**Human right atrium versus left atrium: heart biopsy proteome**

Atrial muscle biopsies were collected from both the right and left atrium of men undergoing mitral valve replacement surgery and analysed by label-free mass spectrometry. Mitral valve disease raises pressure and stretch in the left atrium in particular, so the two atria of these patients are not under equal load.

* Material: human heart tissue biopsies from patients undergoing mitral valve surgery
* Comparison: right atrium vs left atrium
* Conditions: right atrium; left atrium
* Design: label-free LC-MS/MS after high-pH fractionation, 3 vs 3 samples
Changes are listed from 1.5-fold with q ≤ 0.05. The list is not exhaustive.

Of 5108 proteins compared, 1 was higher and 4 lower in “right atrium” than in “left atrium”.

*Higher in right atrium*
ENG (Endoglin): 3.3-fold.

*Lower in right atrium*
EGFLAM (Pikachurin): 13-fold; THBS4 (Thrombospondin-4): 11-fold; COMP (Cartilage oligomeric matrix protein): 9.4-fold; MYL2 (Myosin regulatory light chain 2, ventricular/cardiac muscle isoform): 4.9-fold.

Few proteins pass the test between the two atria. The stress- and matrix-associated proteins THBS4 and COMP, along with EGFLAM and the ventricular light chain MYL2, are higher in the left atrium. This may reflect remodelling of that chamber in mitral valve disease, but without healthy hearts it cannot be separated from a normal difference between the atria.